# HBN1, Putative nitroreductase HBN1 in Saccharomyces cerevisiae

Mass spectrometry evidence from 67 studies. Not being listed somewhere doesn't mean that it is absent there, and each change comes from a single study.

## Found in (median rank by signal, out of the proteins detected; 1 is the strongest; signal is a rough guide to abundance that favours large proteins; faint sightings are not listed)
• cultured cells: no. 1200 of 3300 (57 studies, middle half 870 to 1900)
• colonies: no. 1300 of 2500 (1 study)

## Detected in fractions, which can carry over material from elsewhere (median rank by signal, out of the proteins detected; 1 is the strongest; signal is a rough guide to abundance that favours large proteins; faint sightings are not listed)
• cultured cells, mitochondria: no. 750 of 3300 (2 studies, 720 to 770)

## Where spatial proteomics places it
• cytosol: yeast cells

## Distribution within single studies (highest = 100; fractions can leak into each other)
• fractions of cultured cells: 50 kDa filter retentate 100, 30 kDa filter retentate 46, 100 kDa filter retentate 38

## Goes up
• tunicamycin (4 h) vs untreated, in wild-type Saccharomyces cerevisiae cells grown in SCD medium: 3.7x (n=4)
• nitrogen limitation (C/N 50) vs carbon limitation, in Saccharomyces cerevisiae chemostat cultures at dilution rate 0.2 per hour: 1.7x (n=2)
• NatB catalytic subunit (naa20) knockout vs wild type, both in synthetic complete medium at 30 °C, in BY4741 yeast cells: 2.5x (n=4)
• ups1Δ vs wild type, in Saccharomyces cerevisiae cells grown in synthetic complete glucose medium: 3.7x (n=4)
• 42 °C for 60 min vs 25 °C, wild type, in Saccharomyces cerevisiae cells: 2.3x (n=3)
• H2O2 (0.4 mM, 1 h) vs unstressed, wild-type strain, in Saccharomyces cerevisiae wild-type BY4742 cells grown in SCD medium: quantified only in WT H2O2 (n=4)
• H2O2 (0.4 mM, 1 h) vs unstressed, eIF4G1-only strain, in Saccharomyces cerevisiae homogenic eIF4G1-only strain cells grown in SCD medium: quantified only in 4G1h H2O2 (n=4)
• H2O2 (0.4 mM, 1 h) vs unstressed, eIF4G2-only strain, in Saccharomyces cerevisiae homogenic eIF4G2-only strain cells grown in SCD medium: quantified only in 4G2h H2O2 (n=3)
• 2 h glycerol at 37°C vs glucose, wild type, in Saccharomyces cerevisiae BY4741 cells: 2.5x (n=4)
• desiccated and rehydrated soluble fraction vs total lysate, in clarified lysate of Saccharomyces cerevisiae BY4742 cells from log-phase culture: 2.4x (n=3)
• ethanol vs glucose as carbon source, wild type, in Saccharomyces cerevisiae cells: 1.9x (n=4)
• prior heat shock vs no heat shock, 1 h glucose starvation, in haploid Saccharomyces cerevisiae cells grown in SCD medium: 2.5x (n=4)
• prior heat shock vs no heat shock, 20 h glucose starvation, in haploid Saccharomyces cerevisiae cells grown in SCD medium: 2.6x (n=4)
• prior heat shock vs no heat shock, 1 h glucose starvation with antimycin A, in haploid Saccharomyces cerevisiae cells grown in SCD medium: 1.9x (n=4)

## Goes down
• whi2 deletion vs wild type, in Saccharomyces cerevisiae P1 strain colonies grown 4 days on GMA medium: 1.6x (n=3)
• 12 °C vs 30 °C, in Saccharomyces cerevisiae bioethanol strain Ethanol Red grown in anaerobic glucose-limited chemostats: 12x (n=3)
• oleate vs glucose as carbon source, in whole cells of Saccharomyces cerevisiae strain BY4741: 3x (n=4)
• Sam37 S194E,S199E,T201E phosphomimetic mutant vs wild type, both at 37 °C, in mitochondria isolated from Saccharomyces cerevisiae YPH499 cells: 2.5x (n=4)